== Oryza sativa OsJ_10089 – Small nuclear ribonucleoprotein Sm D3 ==

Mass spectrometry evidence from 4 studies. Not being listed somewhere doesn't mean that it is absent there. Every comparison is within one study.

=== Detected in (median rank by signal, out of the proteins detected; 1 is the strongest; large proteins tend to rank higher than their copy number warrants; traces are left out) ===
* cultured cells  rank 780 of 1900 (1 study)
* seed  rank 2000 of 6000 (1 study)
* leaf  rank 2800 of 7800 (3 studies, 730 to 5400)